# BAX Apoptosis regulator BAX in Homo sapiens (entries 1 to 230 of 923)

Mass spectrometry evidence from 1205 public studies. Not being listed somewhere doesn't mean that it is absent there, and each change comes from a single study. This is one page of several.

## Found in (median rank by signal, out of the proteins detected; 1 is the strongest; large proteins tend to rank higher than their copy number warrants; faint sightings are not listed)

• jejunal enteroids [#28 of 6700 (1 study)]
• CD8+ T cell clones [#150 of 2800 (1 study)]
• jejunal mucosa [#250 of 6400 (1 study)]
• jejunal enterocytes [#250 of 6200 (1 study)]
• endothelial colony forming cells [#360 of 8300 (1 study)]
• cardiac endothelial cells [#410 of 8400 (1 study)]
• liver endothelial cells [#420 of 8400 (1 study)]
• kidney endothelial cells [#420 of 8500 (1 study)]
• lung endothelial cells [#440 of 8500 (1 study)]
• bone marrow mesenchymal progenitor cells [#280 of 3500 (1 study)]
• brain endothelial cells [#460 of 8500 (1 study)]
• blood outgrowth endothelial cells [#460 of 8300 (1 study)]
• CD4+ CAR-T cells [#370 of 5100 (1 study)]
• bone marrow [#350 of 3800 (2 studies, 340 to 350)]
• CD8+ CAR-T cells [#450 of 6400 (1 study)]
• pluripotent stem cells [#440 of 5600 (1 study)]
• patient-derived tumoroids [#540 of 6600 (1 study)]
• hepatic progenitor cells [#390 of 3400 (1 study)]
• PSN1 cells [#640 of 8900 (1 study)]
• trophoblast stem cells [#550 of 5200 (2 studies, 450 to 640)]
• hepatocyte-like cells [#440 of 3300 (1 study)]
• trophectoderm-like cells [#710 of 8600 (1 study)]
• AC16 cells [#630 of 6500 (2 studies, 550 to 710)]
• iPSC-derived midbrain progenitor cells [#640 of 6700 (1 study)]
• EA.hy926 cells [#700 of 7900 (2 studies, 560 to 840)]
• cultured adipocytes [#610 of 6000 (1 study)]
• CD4+ T cells [#710 of 7700 (3 studies, 420 to 880)]
• ChiPS4 cells [#510 of 3900 (1 study)]
• naive pluripotent stem cells [#540 of 4300 (1 study)]
• telencephalic organoids [#630 of 5900 (1 study)]
• HMy2.C1R cells [#730 of 7700 (1 study)]
• LPS141 cells [#680 of 6600 (1 study)]
• OV231 cells [#710 of 7200 (1 study)]
• cholangiocytes [#740 of 7500 (1 study)]
• leukemic stem/progenitor cells [#760 of 7800 (1 study)]
• AGS cells [#640 of 5300 (3 studies, 400 to 770)]
• HEK293A cells [#580 of 4400 (1 study)]
• double-positive cells [#670 of 5800 (1 study)]
• QBI-293 cells [#740 of 7000 (1 study)]
• neural progenitor cells [#730 of 6500 (4 studies, 400 to 1000)]
• PEO1 cells [#740 of 6300 (1 study)]
• IMR-90 cells [#810 of 7500 (1 study)]
• neural stem cells [#870 of 8400 (2 studies, 720 to 1000)]
• HMC3 cells [#860 of 8100 (2 studies, 620 to 1100)]
• EGI-1 cells [#740 of 5800 (1 study)]
• mobilized peripheral blood CD34+ cells [#890 of 8300 (1 study)]
• neurons [#740 of 5800 (1 study)]
• intermediate monocytes [#640 of 4100 (1 study)]
• VL-17A cells [#810 of 6100 (1 study)]
• chronic lymphocytic leukemia cells [#640 of 3800 (3 studies, 250 to 1600)]
• MUTZ-3 cells [#680 of 4200 (1 study)]
• MD55A3 cells [#930 of 7700 (1 study)]
• LX-2 cells [#910 of 7300 (2 studies, 820 to 990)]
• A375R cells [#800 of 5600 (1 study)]
• peripheral blood mononuclear cells [#800 of 5700 (4 studies, 430 to 3400)]
• TEX cells [#880 of 6800 (1 study)]
• iPSC-derived macrophages [#720 of 4500 (4 studies, 210 to 4200)]
• medulloblastoma tumor [#980 of 8300 (1 study)]
• umbilical vein endothelial cells [#700 of 4100 (6 studies, 580 to 1600)]
• hESC-derived organoids [#940 of 7200 (1 study)]
• HUVEC [#880 of 6000 (7 studies, 480 to 1500)]
• iPSC-derived cardiomyocyte differentiation culture [#750 of 4400 (1 study)]
• OPM-2 cells [#1000 of 8100 (1 study)]
• JHOC-5 cells [#960 of 6900 (2 studies, 780 to 1100)]
• synovial fibroblasts [#740 of 4100 (2 studies, 630 to 850)]
• lung microvascular endothelial cells [#790 of 4600 (1 study)]
• liver sinusoidal endothelial cells [#970 of 6800 (1 study)]
• melanoma tumor [#610 of 2700 (1 study)]
• iPSC-derived podocytes [#690 of 3400 (1 study)]
• MV4-11 cells [#940 of 6300 (6 studies, 200 to 1700)]
• medulloblastoma [#1000 of 7700 (2 studies, 950 to 1100)]
• spleen [#690 of 3200 (1 study)]
• placenta barrier model [#1000 of 7000 (1 study)]
• OV81.2 cells [#1000 of 7200 (1 study)]
• monocyte-derived mature dendritic cells (Homo sapiens with Human alphaherpesvirus 1) [#780 of 3900 (1 study)]
• peripheral blood AML blasts [#920 of 5500 (1 study)]
• SW1990 cells [#1000 of 7000 (1 study)]
• iPSC-derived midbrain dopaminergic neurons [#1000 of 6800 (2 studies, 880 to 1200)]
• MEG-01 cells [#1100 of 7300 (2 studies, 720 to 1500)]
• SK-MEL-147 cells [#1100 of 8000 (1 study)]
• dermal lymphatic endothelial cells [#870 of 4600 (1 study)]
• monocyte-derived mature dendritic cells [#800 of 3900 (1 study)]
• SaOS-2 cells [#950 of 5400 (2 studies, 850 to 1000)]
• BEAS-2B cells [#650 of 2500 (3 studies, 340 to 1400)]
• dermal fibroblasts [#980 of 5700 (9 studies, middle half 500 to 1000)]
• iPSC-derived endothelial cells [#1100 of 6700 (1 study)]
• enteroids [#1000 of 6300 (1 study)]
• NCI-H660 cells [#1300 of 9500 (1 study)]
• colorectal tumor [#1000 of 6100 (3 studies, 780 to 2400)]
• pancreatic tumor [#1200 of 7600 (3 studies, 1100 to 2600)]
• HFF-1 cells (Homo sapiens with Human betaherpesvirus 5) [#940 of 5100 (1 study)]
• HMEC-1 cells [#760 of 3300 (1 study)]
• podocytes [#680 of 2700 (2 studies, 510 to 860)]
• MRC-5 cells (Homo sapiens with Simian adenovirus Y25 with Severe acute respiratory syndrome coronavirus 2) [#1000 of 5900 (1 study)]
• A2780 cells [#1000 of 6100 (4 studies, 830 to 1400)]
• T cells [#840 of 4000 (5 studies, 270 to 1400)]
• DKFZ-BT66 cells [#1000 of 5700 (1 study)]
• dermal microvascular endothelial cells [#1100 of 6700 (2 studies, 670 to 1500)]
• monocyte-derived mature dendritic cells (Homo sapiens with Human alphaherpesvirus 2) [#840 of 3900 (1 study)]
• carotid artery [#630 of 2200 (1 study)]
• AML blasts [#1000 of 5800 (2 studies, 680 to 1400)]
• NT2 cells [#1100 of 6100 (2 studies, 920 to 1200)]
• mature monocyte-derived dendritic cells (Homo sapiens with human herpesvirus 1) [#830 of 3800 (1 study)]
• neutrophils [#730 of 2900 (5 studies, 210 to 1100)]
• macrophages [#820 of 3600 (2 studies, 800 to 830)]
• induced hepatocytes [#1000 of 5900 (1 study)]
• neural stem cell spheroids [#700 of 2600 (1 study)]
• HEK293T cells (Homo sapiens with Human immunodeficiency virus 2) [#390 of 820 (1 study)]
• HepAD38 cells [#910 of 4400 (1 study)]
• iPSC-derived dopaminergic neurons [#1300 of 8800 (1 study)]
• peripheral blood leukemia cells [#1000 of 5600 (3 studies, 900 to 1200)]
• mature monocyte-derived dendritic cells [#860 of 3800 (1 study)]
• iPSC-derived microglia [#1100 of 6500 (3 studies, 350 to 2100)]
• microglia [#1200 of 7200 (1 study)]
• Huh-7 Lunet cells [#740 of 2700 (1 study)]
• cardiac organoids [#1000 of 5200 (2 studies, 820 to 1200)]
• SK-HEP-1 cells [#860 of 3600 (1 study)]
• CD8+ T cells [#690 of 2400 (4 studies, 440 to 1200)]
• AMO-1 cells [#900 of 3900 (2 studies, 370 to 1400)]
• Flp-In 293 cells [#1300 of 7700 (1 study)]
• cardiac fibroblasts [#810 of 3200 (2 studies, 780 to 850)]
• glioma stem cells [#1200 of 7000 (3 studies, 940 to 1300)]
• epidermis of skin equivalent [#870 of 3700 (1 study)]
• luminal progenitor cells [#1100 of 5800 (1 study)]
• ACH-3P cells [#740 of 2600 (1 study)]
• HFF-1 cells [#990 of 4700 (4 studies, 800 to 1200)]
• platelets [#860 of 3500 (5 studies, 750 to 1300)]
• trophectoderm stem cells [#800 of 3000 (1 study)]
• OCI-AML2 cells [#1100 of 5200 (2 studies, 920 to 1200)]
• ERα-CALUX cells [#1000 of 4700 (1 study)]
• BJ-5ta cells [#1200 of 6400 (1 study)]
• A549 cells [#1200 of 6200 (27 studies, middle half 810 to 1800)]
• MM.1S cells [#1100 of 5600 (8 studies, middle half 890 to 1500)]
• urinary bladder [#1000 of 4600 (1 study)]
• iPSC-derived cortical neurons [#1100 of 5500 (2 studies, 500 to 1700)]
• stem cell-derived islets [#1000 of 4700 (1 study)]
• HT-1080 cells [#1100 of 5000 (5 studies, 440 to 3200)]
• cerebral organoids [#1200 of 6100 (7 studies, 610 to 3500)]
• SH-SY5Y cells [#1300 of 7300 (14 studies, middle half 1100 to 1900)]
• rectal cancer [#960 of 4000 (1 study)]
• cultured cancer cells [#1400 of 8300 (1 study)]
• WM239A cells [#1300 of 7200 (1 study)]
• aortic smooth muscle cells [#1100 of 5300 (1 study)]
• skin tumor [#1200 of 6500 (1 study)]
• coronary artery endothelial cells [#960 of 3900 (4 studies, 370 to 1500)]
• B-ALL cells [#650 of 1800 (1 study)]
• prostate cancer organoids [#1300 of 7100 (1 study)]
• SIG-M5 cells [#1200 of 5800 (1 study)]
• memory T cells [#1100 of 5500 (1 study)]
• bile duct [#1100 of 4600 (1 study)]
• mitral valve [#840 of 3000 (1 study)]
• monocytes [#840 of 2900 (4 studies, 580 to 1200)]
• blood neutrophils [#960 of 3800 (9 studies, middle half 630 to 1100)]
• naive T cells [#1200 of 5400 (1 study)]
• AML cells [#1200 of 5800 (4 studies, 690 to 2600)]
• brain microvascular endothelial cells [#1100 of 4900 (5 studies, 520 to 1200)]
• T-ALL cells [#1400 of 7500 (1 study)]
• tonsil [#950 of 3600 (2 studies, 930 to 970)]
• Hs68 cells [#540 of 1200 (1 study)]
• SD-1 cells [#1200 of 5700 (1 study)]
• C3A cells [#930 of 3400 (1 study)]
• induced pluripotent stem cells [#1400 of 7300 (17 studies, middle half 830 to 2000)]
• endometrium [#1000 of 4000 (1 study)]
• A375 cells [#1200 of 5800 (15 studies, middle half 1100 to 1500)]
• myotubes [#800 of 2500 (3 studies, 700 to 1100)]
• MelJuSo cells [#1100 of 5000 (2 studies, 1000 to 1300)]
• liver metastasis [#1300 of 7000 (1 study)]
• myoblasts (Homo sapiens with Zika virus) [#930 of 3300 (1 study)]
• BeWo b30 cells [#1000 of 4000 (1 study)]
• gingival fibroblasts (Homo sapiens with Human alphaherpesvirus 1) [#1200 of 5200 (1 study)]
• astrocytes [#1000 of 4000 (3 studies, 850 to 3100)]
• epithelium overlying fibroblastic foci [#820 of 2500 (1 study)]
• SK-N-BE(2)-C cells [#1100 of 4700 (1 study)]
• aortic endothelial cells [#1300 of 6100 (2 studies, 510 to 2100)]
• A431 cells [#1300 of 6200 (4 studies, 600 to 5400)]
• skin fibroblasts [#1100 of 4100 (7 studies, 880 to 1200)]
• mature monocyte-derived dendritic cells (Homo sapiens with human herpesvirus 2) [#1000 of 3800 (1 study)]
• patient-derived glioblastoma cells [#1100 of 4100 (1 study)]
• olfactory neuroepithelial cells [#900 of 2900 (1 study)]
• pancreatic duct-like organoids [#1200 of 5200 (2 studies, 740 to 1700)]
• OVCAR-3 cells [#1600 of 8700 (2 studies, 1300 to 1900)]
• Flp-In T-REx 293 cells [#1500 of 8300 (1 study)]
• brain organoids (Homo sapiens with Oropouche virus) [#1200 of 5200 (1 study)]
• thyroid gland [#1100 of 4000 (3 studies, 760 to 2300)]
• myoblasts [#880 of 2700 (2 studies, 810 to 940)]
• glioblastoma cells [#1400 of 6400 (5 studies, 700 to 2600)]
• coronary artery smooth muscle cells [#1000 of 3600 (2 studies, 940 to 1100)]
• bone marrow mesenchymal stromal cells [#1200 of 4800 (2 studies, 940 to 1400)]
• BT40 cells [#1200 of 4600 (1 study)]
• skin-derived mast cells [#1100 of 4100 (1 study)]
• stratum corneum [#1000 of 3500 (1 study)]
• colon cancer cells [#1300 of 6100 (1 study)]
• HCT-15 cells [#1300 of 5900 (2 studies, 1100 to 1500)]
• U-87 MG cells [#1200 of 5200 (4 studies, 1100 to 2700)]
• ABC-1 cells [#990 of 3300 (1 study)]
• iPSC-derived cardiac cells [#1400 of 6800 (1 study)]
• intrahepatic cholangiocarcinoma cell lines [#890 of 2700 (1 study)]
• LP-1 cells [#1600 of 8100 (1 study)]
• HK-2 cells [#1200 of 4600 (2 studies)]
• lentoid bodies [#1600 of 8700 (1 study)]
• anus [#890 of 2600 (1 study)]
• bronchoalveolar lavage fluid [#1000 of 3200 (2 studies, 600 to 1400)]
• lymphoblastoid cells [#1100 of 3600 (2 studies, 1000 to 1100)]
• esophagus [#1000 of 3400 (3 studies, 860 to 2700)]
• iPSC-derived myoblasts [#1300 of 5700 (1 study)]
• kidney tubules [#1200 of 5000 (1 study)]
• DKFZ-BT40 cells [#1300 of 5600 (1 study)]
• meningioma [#820 of 2100 (1 study)]
• HEK293T cells (Homo sapiens with Human immunodeficiency virus 1) [#500 of 800 (1 study)]
• DAOY cells [#1400 of 5900 (2 studies, 1300 to 1400)]
• giant cell tumor of bone cells [#1500 of 7000 (1 study)]
• MRC-5 cells [#1100 of 3500 (3 studies, 560 to 2200)]
• EOL-1 cells [#1400 of 5900 (1 study)]
• neuroepithelial stem cells [#1000 of 3200 (1 study)]
• SK-MEL-28 cells [#1500 of 7000 (2 studies, 1200 to 1800)]
• amniotic fluid cells [#930 of 2700 (1 study)]
• intestinal organoid monolayers (Homo sapiens with microbial community) [#1400 of 6300 (1 study)]
• RMG-1 cells [#900 of 2500 (1 study)]
• colorectal adenoma [#1300 of 5200 (2 studies, 990 to 1600)]
• T24 cells [#1600 of 7700 (2 studies, 1000 to 2100)]
• iPSC-derived astrocytes (Homo sapiens with JC polyomavirus) [#1600 of 7600 (1 study)]
• WaGa cells (Homo sapiens with Merkel cell polyomavirus) [#1200 of 4200 (1 study)]
• cytotrophoblast progenitor cells [#980 of 2900 (1 study)]
• OVCAR-8 cells [#1400 of 6000 (3 studies, 1200 to 3200)]
• COR-L24 cells [#1700 of 8500 (1 study)]
• Huh1 cells [#1400 of 5900 (2 studies)]
• lymphoma cell lines [#1700 of 9100 (1 study)]
• monocyte-derived macrophages [#1400 of 5700 (7 studies, 260 to 2400)]
• induced regulatory T cells [#1100 of 3500 (1 study)]
• A549 cells (Homo sapiens with Influenza A virus) [#1600 of 7100 (4 studies, 490 to 1800)]